== TG 18:1_17:1_22:6 ==

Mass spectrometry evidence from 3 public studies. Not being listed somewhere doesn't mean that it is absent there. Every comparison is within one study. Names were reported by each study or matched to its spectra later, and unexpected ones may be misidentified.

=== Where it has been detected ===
* MIA PaCa-2 cells (Homo sapiens)	1 study
* bone marrow-derived macrophages (Mus musculus)	1 study

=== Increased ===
* LPS plus IFNγ vs untreated — bone marrow-derived macrophages from mice — 6x (n=4)
* romidepsin plus cabozantinib vs untreated — human Huh7 hepatocellular carcinoma cells — 3x (n=4)